3'-AMP

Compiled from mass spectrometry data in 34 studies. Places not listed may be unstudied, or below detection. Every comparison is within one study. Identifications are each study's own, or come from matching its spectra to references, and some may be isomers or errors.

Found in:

• skeletal muscle (Bos taurus): 2 studies
• lung (Mus musculus): 2 studies
• hippocampus (Mus musculus): 2 studies
• cecal contents (Mus musculus): 2 studies
• several tissues (Allium macrostemon): 1 study
• plant tissue (Bassia scoparia): 1 study
• plant tissue (Boehmeria nivea): 1 study
• plant tissue (Calystegia hederacea): 1 study
• multiple tissues (Canna indica): 1 study
• plant tissue (Clematis chinensis): 1 study
• several tissues (Coriandrum sativum): 1 study
• mixed tissues (Crataegus pinnatifida): 1 study
• plant tissue (Cucurbita moschata): 1 study
• plant tissue (Gardenia jasminoides): 1 study
• blood (Homo sapiens): 1 study
• colon (Homo sapiens): 1 study
• SNU-668 cells (Homo sapiens): 1 study
• liver (Homo sapiens): 1 study
• saliva (Homo sapiens): 1 study
• fallopian tube epithelial cells (Homo sapiens): 1 study
• ovarian cancer cells (Homo sapiens): 1 study
• IMR-90 cells (Homo sapiens): 1 study
• plant tissue (Ilex latifolia): 1 study
• liver (Macaca fascicularis): 1 study
• hepatic portal vein serum (Macaca fascicularis): 1 study
• plant tissue (Manihot esculenta): 1 study
• several tissues (Marchantia polymorpha): 1 study
• pupa (Megachile rotundata): 1 study
• brain (Mus musculus): 1 study
• intestinal organoids (Mus musculus): 1 study
• hypothalamus (Mus musculus): 1 study
• medulla (Mus musculus): 1 study
• midbrain (Mus musculus): 1 study
• olfactory bulb (Mus musculus): 1 study
• pons (Mus musculus): 1 study
• thalamus (Mus musculus): 1 study
• basal ganglia (Mus musculus): 1 study
• spleen B cells (Mus musculus): 1 study
• liver (Mus musculus): 1 study
• macrophages (Mus musculus): 1 study
• cultured kidney cells (Mus musculus): 1 study
• heart (Mus musculus): 1 study
• colon mucosa (Mus musculus): 1 study
• cortex (Mus musculus): 1 study
• stomach contents (Mus musculus): 1 study
• proximal small intestine contents (Mus musculus): 1 study
• mid small intestine contents (Mus musculus): 1 study
• colon contents (Mus musculus): 1 study
• blood serum (Mus musculus): 1 study
• rumen fluid (Ovis aries): 1 study
• plant tissue (Pinellia ternata): 1 study
• liver (Rattus norvegicus): 1 study
• hippocampus (Rattus norvegicus): 1 study
• right ventricle (Rattus norvegicus): 1 study
• cerebral cortex (Rattus norvegicus): 1 study
• mixed tissues (Sagittaria trifolia): 1 study

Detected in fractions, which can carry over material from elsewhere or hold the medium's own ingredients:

• egg, polar extract (Apis mellifera): 1 study
• cultured cells, culture medium (Escherichia coli): 1 study

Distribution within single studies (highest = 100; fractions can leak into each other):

• Mus musculus: cerebellum 100, hippocampus 88, medulla 72, basal ganglia 54, down to pons 14

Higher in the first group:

• 16 weeks vs 3 weeks old — cerebellum of male and female C57BL/6NCrl mice — 2.2-fold (n=16)
• 16 weeks vs 3 weeks old — cerebral cortex of male and female C57BL/6NCrl mice — 1.5-fold (n=16)

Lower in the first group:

• amoxicillin vs vehicle — luminal contents of the cecum of C57BL/6 mice — 5.9-fold (n=6)
• ozone (2 ppm, 3 h) vs room air in WT mice — lungs of 10-week-old female WT C57BL/6J mice — 2-fold (n=8)
• ozone vs air, both on control water — lung tissue of adult male C57BL/6J mice — 5.4-fold (n=8)
• ozone vs air, both on antibiotic water — lung tissue of adult male C57BL/6J mice — 3.7-fold (n=7)
• amoxicillin vs vehicle — luminal contents of the mid small intestine of C57BL/6 mice — 6.3-fold (n=6)
• red-eye pupae vs prepupae — whole pupae of the alfalfa leafcutting bee Megachile rotundata — 2.7-fold (n=20)
• melanized pupae vs red-eye pupae — whole pupae of the alfalfa leafcutting bee Megachile rotundata — 58-fold (n=20)